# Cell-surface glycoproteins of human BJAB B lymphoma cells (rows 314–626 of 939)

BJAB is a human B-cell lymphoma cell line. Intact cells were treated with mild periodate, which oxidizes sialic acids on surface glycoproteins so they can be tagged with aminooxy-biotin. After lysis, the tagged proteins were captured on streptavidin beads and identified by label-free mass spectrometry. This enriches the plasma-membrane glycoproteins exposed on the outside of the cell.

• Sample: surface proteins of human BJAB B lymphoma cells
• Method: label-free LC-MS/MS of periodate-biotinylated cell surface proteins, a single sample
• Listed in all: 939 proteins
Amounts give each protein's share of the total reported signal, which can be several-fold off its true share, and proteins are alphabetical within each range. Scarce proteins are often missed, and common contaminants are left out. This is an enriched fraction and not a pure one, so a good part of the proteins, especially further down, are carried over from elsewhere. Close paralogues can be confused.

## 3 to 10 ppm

| symbol | description | usual location |
| --- | --- | --- |
| ACSL1 | Long-chain-fatty-acid--CoA ligase 1 | mitochondrion and peroxisome |
| ACTN4/ACTN1 | Alpha-actinin-4 | nucleus and cytoplasm |
| ADAM15 | Disintegrin and metalloproteinase domain-containing protein 15 | endomembrane system and cell junction |
| AHSA1 | Activator of 90 kDa heat shock protein ATPase homolog 1 | cytoplasm and cytosol |
| ANKRD18B | Ankyrin repeat domain-containing protein 18B |  |
| ANP32B | Acidic leucine-rich nuclear phosphoprotein 32 family member B | nucleus and cytoplasm |
| ARF3/ARF5/ARF4 | ADP-ribosylation factor 3 | Golgi and cytoplasm |
| ATP2A2/ATP2A1/ATP2A3 | Sarcoplasmic/endoplasmic reticulum calcium ATPase 2 | endoplasmic reticulum and sarcoplasmic reticulum membrane |
| ATP5F1A | ATP synthase F(1) complex subunit alpha, mitochondrial | mitochondrion and cell membrane |
| B2M | Beta-2-microglobulin | secreted and cell surface |
| BMPR2 | Bone morphogenetic protein receptor type-2 | cell membrane |
| BTLA | B- and T-lymphocyte attenuator | cell membrane |
| BTN2A1/BTN2A2 | Butyrophilin subfamily 2 member A1 | membrane |
| CAB39 | Calcium-binding protein 39 | cytoplasm |
| CAND1 | Cullin-associated NEDD8-dissociated protein 1 | cytoplasm and nucleus |
| CAPZB | F-actin-capping protein subunit beta | cytoplasm and cytoskeleton |
| CCDC47 | PAT complex subunit CCDC47 | endoplasmic reticulum and rough endoplasmic reticulum membrane |
| CCT3 | T-complex protein 1 subunit gamma | cytoplasm |
| CCT4 | T-complex protein 1 subunit delta | cytoplasm and melanosome |
| CCT8 | T-complex protein 1 subunit theta | cytoplasm and cytoskeleton |
| CD180 | CD180 antigen | cell membrane |
| CD27 | CD27 antigen | cell membrane |
| CDC37 | Hsp90 co-chaperone Cdc37 | cytoplasm |
| CDV3 | Protein CDV3 homolog | cytoplasm |
| CEACAM1/CEACAM5 | Cell adhesion molecule CEACAM1 | cell membrane and lateral cell membrane |
| CHORDC1 | Cysteine and histidine-rich domain-containing protein 1 |  |
| CNNM3 | Metal transporter CNNM3 | cell membrane |
| CPNE1 | Copine-1 | nucleus and cytoplasm |
| CROCC | Rootletin | cytoplasm and cytoskeleton |
| CSE1L | Exportin-2 | cytoplasm and nucleus |
| CTPS1 | CTP synthase 1 | cytoplasm and cytosol |
| CYCS | Cytochrome c | mitochondrion |
| DCK | Deoxycytidine kinase | nucleus |
| DST | Dystonin | cytoplasm and cytoskeleton |
| EFNB1 | Ephrin-B1 | cell membrane and membrane raft |
| EIF6 | Eukaryotic translation initiation factor 6 | cytoplasm and nucleus |
| ERO1A | ERO1-like protein alpha | endoplasmic reticulum and Golgi |
| ERP44/PAFAH1B1 | Endoplasmic reticulum resident protein 44 | endoplasmic reticulum |
| EZR | Ezrin | apical cell membrane and cell projection |
| FASN | Fatty acid synthase | cytoplasm and melanosome |
| FCRL3 | Fc receptor-like protein 3 | cell membrane and cell projection |
| FCRL5 | Fc receptor-like protein 5 | cell membrane |
| FKBP2 | Peptidyl-prolyl cis-trans isomerase FKBP2 | endoplasmic reticulum |
| FZD7 | Frizzled-7 | cell membrane and endosome membrane |
| GABARAPL2 | Gamma-aminobutyric acid receptor-associated protein-like 2 | cytoplasmic vesicle and autophagosome |
| GDI2/GDI1 | Rab GDP dissociation inhibitor beta | cytoplasm and membrane |
| GNAI2/GNAI1 | Guanine nucleotide-binding protein G(i) subunit alpha-2 | cytoplasm and cytoskeleton |
| GPI | Glucose-6-phosphate isomerase | cytoplasm and secreted |
| GPR18 | N-arachidonyl glycine receptor | cell membrane and cytoplasmic vesicle membrane |
| HADHA | Trifunctional enzyme subunit alpha, mitochondrial | mitochondrion |
| HNRNPH1/HNRNPF | Heterogeneous nuclear ribonucleoprotein H | nucleus and nucleoplasm |
| HSP90B1/HSP90B2P | Endoplasmin | endoplasmic reticulum and sarcoplasmic reticulum lumen |
| HSPE1 | 10 kDa heat shock protein, mitochondrial | mitochondrion |
| HSPH1/HSPA4L | Heat shock protein 105 kDa | cytoplasm |
| ICOSLG | ICOS ligand | cell membrane |
| IGSF11 | Immunoglobulin superfamily member 11 | cell membrane |
| ITGA1 | Integrin alpha-1 | membrane |
| ITGA3 | Integrin alpha-3 | cell membrane and cell projection |
| KPNB1 | Importin subunit beta-1 | cytoplasm and nucleus |
| LAMP1 | Lysosome-associated membrane glycoprotein 1 | lysosome and endosome membrane |
| LPAR5 | Lysophosphatidic acid receptor 5 | cell membrane |
| LUC7L2 | Putative RNA-binding protein Luc7-like 2 | nucleus and nucleoplasm |
| M6PR | Cation-dependent mannose-6-phosphate receptor | lysosome |
| MDH2 | Malate dehydrogenase, mitochondrial | mitochondrion |
| NAP1L4 | Nucleosome assembly protein 1-like 4 | nucleus and cytoplasm |
| NIT2 | Omega-amidase NIT2 | cytoplasm |
| NUCB1 | Nucleobindin-1 | Golgi and cytoplasm |
| PACC1 | Proton-activated chloride channel | cell membrane |
| PAICS | Bifunctional phosphoribosylaminoimidazole carboxylase/phosphoribosylaminoimidazole succinocarboxamide synthetase |  |
| PDIA4 | Protein disulfide-isomerase A4 | endoplasmic reticulum and melanosome |
| PLPP1 | Phospholipid phosphatase 1 | cell membrane and apical cell membrane |
| PLXND1 | Plexin-D1 | cell membrane and cell projection |
| POR | NADPH--cytochrome P450 reductase | endoplasmic reticulum |
| PRDX2 | Peroxiredoxin-2 | cytoplasm |
| PRKCSH | Glucosidase 2 subunit beta | endoplasmic reticulum |
| PRKDC/WWC2 | DNA-dependent protein kinase catalytic subunit | nucleus and nucleolus |
| PRNP | Major prion protein | cell membrane and Golgi |
| PSAP | Prosaposin | lysosome and secreted |
| PTBP1 | Polypyrimidine tract-binding protein 1 | nucleus |
| PTPRCAP | Protein tyrosine phosphatase receptor type C-associated protein | membrane |
| PTPRS | Receptor-type tyrosine-protein phosphatase S | cell membrane and cell projection |
| PTPRT | Receptor-type tyrosine-protein phosphatase T | membrane |
| QSOX2 | Sulfhydryl oxidase 2 | membrane and secreted |
| RACK1 | Small ribosomal subunit protein RACK1 | cell membrane and cytoplasm |
| RBM39 | RNA-binding protein 39 | nucleus |
| RFTN1 | Raftlin | cell membrane and cytoplasm |
| RPSA | Small ribosomal subunit protein uS2 | cell membrane and cytoplasm |
| SEMA4B/FAM200C | Semaphorin-4B | membrane |
| SERBP1 | SERPINE1 mRNA-binding protein 1 | cytoplasm and nucleus |
| SET/SETSIP | Protein SET | cytoplasm and cytosol |
| SLAMF7 | SLAM family member 7 | membrane |
| SLC19A2 | Thiamine transporter 1 | cell membrane |
| SLC26A2/ZNF804B | Sulfate transporter | cell membrane and apical cell membrane |
| SLC43A2 | Large neutral amino acids transporter small subunit 4 | cell membrane and basolateral cell membrane |
| SLCO4C1 | Solute carrier organic anion transporter family member 4C1 | basolateral cell membrane |
| SPPL2B | Signal peptide peptidase-like 2B | cell membrane and Golgi |
| SRSF11 | Serine/arginine-rich splicing factor 11 | nucleus |
| TAGLN2 | Transgelin-2 |  |
| TBXA2R | Thromboxane A2 receptor | cell membrane |
| TKT | Transketolase |  |
| TMEM119 | Transmembrane protein 119 | cell membrane and cytoplasm |
| TMEM63C | Osmosensitive cation channel TMEM63C | endoplasmic reticulum and cell membrane |
| TNFRSF10B | Tumor necrosis factor receptor superfamily member 10B | membrane |
| TPT1 | Translationally-controlled tumor protein | cytoplasm |
| TREML2 | Trem-like transcript 2 protein | cell membrane |
| UBE2I | SUMO-conjugating enzyme UBC9 | nucleus and cytoplasm |
| VCP | Transitional endoplasmic reticulum ATPase | cytoplasm and cytosol |
| VDAC3 | Non-selective voltage-gated ion channel VDAC3 | mitochondrion and membrane |
| WARS1 | Tryptophan--tRNA ligase, cytoplasmic | cytoplasm |
| YARS1 | Tyrosine--tRNA ligase, cytoplasmic | cytoplasm and nucleus |
| YWHAG | 14-3-3 protein gamma | cytoplasm and cytosol |
| YWHAH | 14-3-3 protein eta |  |

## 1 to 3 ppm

| gene | name | usual location |
| --- | --- | --- |
| AARS1 | Alanine--tRNA ligase, cytoplasmic | cytoplasm and nucleus |
| AASDHPPT | L-aminoadipate-semialdehyde dehydrogenase-phosphopantetheinyl transferase | cytoplasm and cytosol |
| ABCB1 | ATP-dependent translocase ABCB1 | cell membrane and apical cell membrane |
| ABCE1 | ATP-binding cassette sub-family E member 1 | cytoplasm and mitochondrion |
| ACACB | Acetyl-CoA carboxylase 2 | mitochondrion |
| ACHE | Acetylcholinesterase | synapse and secreted |
| ACKR3 | Atypical chemokine receptor 3 | cell membrane and early endosome |
| ACLY | ATP-citrate synthase | cytoplasm and cytosol |
| ACTR2 | Actin-related protein 2 | cytoplasm and cytoskeleton |
| ADAM28 | Disintegrin and metalloproteinase domain-containing protein 28 | cell membrane and secreted |
| ADCY3 | Adenylate cyclase type 3 | cell membrane and cytoplasm |
| ADK | Adenosine kinase | nucleus and cytoplasm |
| AIP | AH receptor-interacting protein | cytoplasm |
| ANP32A/ANP32CP | Acidic leucine-rich nuclear phosphoprotein 32 family member A | nucleus and cytoplasm |
| ANXA2/ANXA2P2 | Annexin A2 | secreted and extracellular space |
| ANXA5 | Annexin A5 |  |
| ANXA7 | Annexin A7 |  |
| APMAP | Adipocyte plasma membrane-associated protein | membrane |
| ARGLU1 | Arginine and glutamate-rich protein 1 | nucleus and chromosome |
| ATIC | Bifunctional purine biosynthesis protein ATIC | cytoplasm and cytosol |
| ATP13A1 | Endoplasmic reticulum transmembrane helix translocase | endoplasmic reticulum |
| ATP6AP1 | V-type proton ATPase subunit S1 | endoplasmic reticulum and cytoplasmic vesicle |
| ATP6V0A1/ATP6V0A2 | V-type proton ATPase 116 kDa subunit a 1 | cytoplasmic vesicle and clathrin-coated vesicle membrane |
| ATP7A/KCNQ3 | Copper-transporting ATPase 1 | Golgi and cell membrane |
| BZW1 | eIF5-mimic protein 2 |  |
| C1orf159 | Uncharacterized protein C1orf159 | membrane |
| C4A/C4B | Complement C4-A | secreted and synapse |
| CAPN1 | Calpain-1 catalytic subunit | cytoplasm and cell membrane |
| CBX3 | Chromobox protein homolog 3 | nucleus |
| CCT5 | T-complex protein 1 subunit epsilon | cytoplasm and cytoskeleton |
| CCT6A | T-complex protein 1 subunit zeta | cytoplasm |
| CD200 | OX-2 membrane glycoprotein | cell membrane |
| CD276 | CD276 antigen | membrane |
| CD44 | CD44 antigen | cell membrane and cell projection |
| CD5 | T-cell surface glycoprotein CD5 | cell membrane |
| CD6 | T-cell differentiation antigen CD6 | cell membrane and secreted |
| CD69 | Early activation antigen CD69 | cell membrane |
| CD83 | CD83 antigen | membrane |
| CEMIP2/PKHD1L1 | Cell surface hyaluronidase CEMIP2 | cell membrane |
| CLEC2B | C-type lectin domain family 2 member B | cell membrane and Golgi |
| CNNM4 | Metal transporter CNNM4 | cell membrane |
| CNTNAP2 | Contactin-associated protein-like 2 | membrane and cell projection |
| CSK | Tyrosine-protein kinase CSK | cytoplasm and cell membrane |
| CXADR | Coxsackievirus and adenovirus receptor | cell membrane and basolateral cell membrane |
| CXCR3 | C-X-C chemokine receptor type 3 | cell membrane |
| CYB5R3 | NADH-cytochrome b5 reductase 3 | endoplasmic reticulum and mitochondrion |
| CYRIB | CYFIP-related Rac1 interactor B | membrane and mitochondrion |
| DARS1 | Aspartate--tRNA ligase, cytoplasmic | cytoplasm and cytosol |
| DDX46 | Probable ATP-dependent RNA helicase DDX46 | nucleus and cajal body |
| DNASE1L1 | Deoxyribonuclease-1-like 1 | endoplasmic reticulum |
| DSG2 | Desmoglein-2 | cell membrane and cell junction |
| DUT | Deoxyuridine 5'-triphosphate nucleotidohydrolase, mitochondrial | nucleus and mitochondrion |
| EEF1D | Elongation factor 1-delta | nucleus |
| ENTPD1 | Ectonucleoside triphosphate diphosphohydrolase 1 | membrane and caveola |
| EPHA3 | Ephrin type-A receptor 3 | cell membrane and secreted |
| ERAP1 | Endoplasmic reticulum aminopeptidase 1 | endoplasmic reticulum |
| ERGIC2 | Endoplasmic reticulum-Golgi intermediate compartment protein 2 | endoplasmic reticulum and Golgi |
| ETF1 | Eukaryotic peptide chain release factor subunit 1 | cytoplasm |
| FARSB | Phenylalanine--tRNA ligase beta subunit | cytoplasm |
| FCMR | Immunoglobulin mu Fc receptor | cell membrane and early endosome membrane |
| FDFT1 | Squalene synthase | endoplasmic reticulum |
| FERMT3 | Fermitin family homolog 3 | cell projection and podosome |
| FKBP4 | Peptidyl-prolyl cis-trans isomerase FKBP4 | cytoplasm and cytosol |
| FKBP5 | Peptidyl-prolyl cis-trans isomerase FKBP5 | cytoplasm and nucleus |
| FZD5 | Frizzled-5 | cell membrane and Golgi |
| G6PD | Glucose-6-phosphate 1-dehydrogenase | cytoplasm and cytosol |
| GALE | UDP-glucose 4-epimerase |  |
| GANAB | Neutral alpha-glucosidase AB | endoplasmic reticulum and Golgi |
| GARS1 | Glycine--tRNA ligase | cytoplasm and cell projection |
| GART | Trifunctional purine biosynthetic protein adenosine-3 |  |
| GATD3 | Glutamine amidotransferase-like class 1 domain-containing protein 3, mitochondrial | mitochondrion |
| GLIPR1 | Glioma pathogenesis-related protein 1 | membrane |
| GLRX3 | Glutaredoxin-3 | cytoplasm and cytosol |
| GMPS | GMP synthase [glutamine-hydrolyzing] | cytoplasm and cytosol |
| GNAI3 | Guanine nucleotide-binding protein G(i) subunit alpha-3 | cytoplasm and cell membrane |
| GNB1/GNB2 | Guanine nucleotide-binding protein G(I)/G(S)/G(T) subunit beta-1 |  |
| GOT1 | Aspartate aminotransferase, cytoplasmic | cytoplasm |
| GRB2 | Growth factor receptor-bound protein 2 | nucleus and cytoplasm |
| GSTO1 | Glutathione S-transferase omega-1 | cytoplasm and cytosol |
| H4C1 | Histone H4 | nucleus and chromosome |
| HK1 | Hexokinase-1 | mitochondrion and cytoplasm |
| HLA-E | HLA class I histocompatibility antigen, alpha chain E | cell membrane and Golgi |
| HNRNPA2B1 | Heterogeneous nuclear ribonucleoproteins A2/B1 | nucleus and nucleoplasm |
| HNRNPD/HNRNPDL | Heterogeneous nuclear ribonucleoprotein D0 | nucleus and cytoplasm |
| HNRNPM | Heterogeneous nuclear ribonucleoprotein M | nucleus and nucleolus |
| HPRT1 | Hypoxanthine-guanine phosphoribosyltransferase | cytoplasm |
| HSP90AB4P | Putative heat shock protein HSP 90-beta 4 | cytoplasm |
| IFNAR1 | Interferon alpha/beta receptor 1 | cell membrane and late endosome |
| IFNAR2 | Interferon alpha/beta receptor 2 | cell membrane and secreted |
| IPO5 | Importin-5 | cytoplasm and nucleus |
| IQGAP1 | Ras GTPase-activating-like protein IQGAP1 | cell membrane and nucleus |
| ISG15 | Ubiquitin-like protein ISG15 | cytoplasm and secreted |
| ITFG1 | T-cell immunomodulatory protein | secreted and membrane |
| ITGA6 | Integrin alpha-6 | cell membrane |
| ITGAX/ITGAD | Integrin alpha-X | membrane |
| JAM2 | Junctional adhesion molecule B | cell membrane and cell junction |
| KPNA3/KPNA4 | Importin subunit alpha-4 | cytoplasm and nucleus |
| LGALS9 | Galectin-9 | cytoplasm and nucleus |
| LONP1 | Lon protease homolog, mitochondrial | mitochondrion |
| LRPPRC | Leucine-rich PPR motif-containing protein, mitochondrial | mitochondrion and nucleus |
| LRRC8A | Volume-regulated anion channel subunit LRRC8A | cell membrane and lysosome |
| LSAMP | Limbic system-associated membrane protein | cell membrane |
| LSP1 | Lymphocyte-specific protein 1 | cell membrane |
| LY75 | Lymphocyte antigen 75 | membrane |
| LYN/CDK14 | Tyrosine-protein kinase Lyn | cell membrane and nucleus |
| MAPRE1 | Microtubule-associated protein RP/EB family member 1 | cytoplasm and cytoskeleton |
| MAT2B | Methionine adenosyltransferase 2 subunit beta |  |
| MCM3 | DNA replication licensing factor MCM3 | nucleus and chromosome |
| MFNG/HSD11B2 | Beta-1,3-N-acetylglucosaminyltransferase manic fringe | Golgi |
| MGAT2 | Alpha-1,6-mannosyl-glycoprotein 2-beta-N-acetylglucosaminyltransferase | Golgi |
| MTHFD1 | C-1-tetrahydrofolate synthase, cytoplasmic | cytoplasm |
| MZB1 | Marginal zone B- and B1-cell-specific protein | endoplasmic reticulum and secreted |
| NAP1L1 | Nucleosome assembly protein 1-like 1 | nucleus and melanosome |
| NAPA/NAPB | Alpha-soluble NSF attachment protein | cell membrane |
| NARS1 | Asparagine--tRNA ligase, cytoplasmic | cytoplasm |
| NCL | Nucleolin | nucleus and nucleolus |
| NPEPPS/NPEPPSL1 | Puromycin-sensitive aminopeptidase | cytoplasm and cytosol |
| P2RY10 | Putative P2Y purinoceptor 10 | cell membrane |
| P4HB | Protein disulfide-isomerase | endoplasmic reticulum and melanosome |
| PA2G4 | Proliferation-associated protein 2G4 | cytoplasm and nucleus |
| PABPC1/PABPC1L | Polyadenylate-binding protein 1 | cytoplasm and stress granule |
| PC/LRRC10 | Pyruvate carboxylase, mitochondrial | mitochondrion |
| PDCD6IP | Programmed cell death 6-interacting protein | cytoplasm and cytosol |
| PECAM1 | Platelet endothelial cell adhesion molecule | cell membrane and membrane raft |
| PHGDH | D-3-phosphoglycerate dehydrogenase |  |
| PLCG2 | 1-phosphatidylinositol 4,5-bisphosphate phosphodiesterase gamma-2 | membrane raft |
| PLD4 | 5'-3' exonuclease PLD4 | endoplasmic reticulum and Golgi |
| PLSCR1 | Phospholipid scramblase 1 | cell membrane and nucleus |
| PODXL2 | Podocalyxin-like protein 2 | membrane |
| PPA2 | Inorganic pyrophosphatase 2, mitochondrial | mitochondrion |
| PPIB | Peptidyl-prolyl cis-trans isomerase B | virion and endoplasmic reticulum |
| PPM1G | Protein phosphatase 1G | cytoplasm and membrane |
| PREP | Prolyl endopeptidase | cytoplasm |
| PRKCB/PRKCA | Protein kinase C beta type | cytoplasm and nucleus |
| PRTG | Protogenin | membrane |
| PSME1 | Proteasome activator complex subunit 1 |  |
| PSME2 | Proteasome activator complex subunit 2 |  |
| PTPN6 | Tyrosine-protein phosphatase non-receptor type 6 | cytoplasm and nucleus |
| PTPRJ/PTPRB | Receptor-type tyrosine-protein phosphatase eta | cell membrane and cell projection |
| RAB10/RAB3D/RAB13 | Ras-related protein Rab-10 | cytoplasmic vesicle membrane and Golgi |
| RAB5C/RAB5A | Ras-related protein Rab-5C | cell membrane and early endosome membrane |
| RBBP7 | Histone-binding protein RBBP7 | nucleus |
| RECK | Reversion-inducing cysteine-rich protein with Kazal motifs | cell membrane |
| RELT | Tumor necrosis factor receptor superfamily member 19L | cell membrane and cytoplasm |
| RO60 | RNA-binding protein RO60 | cytoplasm |
| RPLP2 | Large ribosomal subunit protein P2 |  |
| RPRD1B | Regulation of nuclear pre-mRNA domain-containing protein 1B | nucleus |
| RRAS2/RRAS | Ras-related protein R-Ras2 | cell membrane and Golgi |
| RRM1 | Ribonucleoside-diphosphate reductase large subunit | cytoplasm |
| RTN4RL2 | Reticulon-4 receptor-like 2 | cell membrane and membrane raft |
| RUVBL2 | RuvB-like 2 | nucleus and nucleoplasm |
| SCRN1 | Secernin-1 | cytoplasm |
| SDC1 | Syndecan-1 | membrane and secreted |
| SELL | L-selectin | cell membrane |
| SIRPG | Signal-regulatory protein gamma | membrane |
| SLC11A2 | Natural resistance-associated macrophage protein 2 | early endosome membrane and apical cell membrane |
| SLC12A4/SLC12A5 | Solute carrier family 12 member 4 | cell membrane |
| SLC16A3 | Monocarboxylate transporter 4 | cell membrane and basolateral cell membrane |
| SLC20A2 | Sodium-dependent phosphate transporter 2 | cell membrane and apical cell membrane |
| SLC2A3 | Solute carrier family 2, facilitated glucose transporter member 3 | cell membrane and perikaryon |
| SLC39A6 | Zinc transporter ZIP6 | cell membrane and cell projection |
| SLC4A2/SLC4A3 | Anion exchange protein 2 | apical cell membrane and basolateral cell membrane |
| SND1 | Staphylococcal nuclease domain-containing protein 1 | cytoplasm and nucleus |
| SPPL2A | Signal peptide peptidase-like 2A | late endosome membrane and lysosome |
| SRP14 | Signal recognition particle 14 kDa protein | cytoplasm |
| SRRM1 | Serine/arginine repetitive matrix protein 1 | nucleus |
| SSB | Lupus La protein | nucleus |
| SSRP1 | FACT complex subunit SSRP1 | nucleus and nucleolus |
| ST6GAL1 | Beta-galactoside alpha-2,6-sialyltransferase 1 | Golgi and secreted |
| STAT1 | Signal transducer and activator of transcription 1-alpha/beta | cytoplasm and nucleus |
| SURF4 | Surfeit locus protein 4 | endoplasmic reticulum and Golgi |
| TCP1 | T-complex protein 1 subunit alpha | cytoplasm and cytosol |
| TMED9 | Transmembrane emp24 domain-containing protein 9 | endoplasmic reticulum and Golgi |
| TMEM165 | Putative divalent cation/proton antiporter TMEM165 | Golgi |
| TMEM87A | Transmembrane protein 87A | cell membrane and Golgi |
| TMEM94 | Transmembrane protein 94 | endoplasmic reticulum |
| TMPO | Lamina-associated polypeptide 2, isoform alpha | nucleus and chromosome |
| TNFRSF10D | Tumor necrosis factor receptor superfamily member 10D | membrane |
| TNFRSF14 | Tumor necrosis factor receptor superfamily member 14 | cell membrane |
| TNPO1 | Transportin-1 | cytoplasm and nucleus |
| TOMM70 | Mitochondrial import receptor subunit TOM70 | mitochondrion |
| TSPAN15 | Tetraspanin-15 | cell membrane and late endosome membrane |
| TTC1 | Tetratricopeptide repeat protein 1 |  |
| TTYH3 | Protein tweety homolog 3 | cell membrane |
| TXNDC5 | Thioredoxin domain-containing protein 5 | endoplasmic reticulum |
| UNC13D | Protein unc-13 homolog D | cytoplasm and membrane |
| UQCRC1 | Cytochrome b-c1 complex subunit 1, mitochondrial | mitochondrion |
| VASN | Vasorin | membrane and secreted |
| VIPR1 | Vasoactive intestinal polypeptide receptor 1 | cell membrane |
| XPO1 | Exportin-1 | cytoplasm and nucleus |
| XRCC5 | X-ray repair cross-complementing protein 5 | nucleus and nucleolus |
| XRCC6 | X-ray repair cross-complementing protein 6 | nucleus and chromosome |

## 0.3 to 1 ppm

| gene | protein | usual location |
| --- | --- | --- |
| COPG1/COPG2 | Coatomer subunit gamma-1 | cytoplasm and Golgi |
| DSP | Desmoplakin | cell junction and desmosome |
| EVI2A | Protein EVI2A | membrane |
| FZD8 | Frizzled-8 | membrane and Golgi |
| HTR6 | 5-hydroxytryptamine receptor 6 | cell membrane |
| LILRB1/LPCAT3 | Leukocyte immunoglobulin-like receptor subfamily B member 1 | cell membrane and secreted |
| PCMT1 | Protein-L-isoaspartate(D-aspartate) O-methyltransferase | cytoplasm and cytosol |
| PODXL | Podocalyxin | apical cell membrane and cell projection |
| TNFRSF10A | Tumor necrosis factor receptor superfamily member 10A | cell membrane and membrane raft |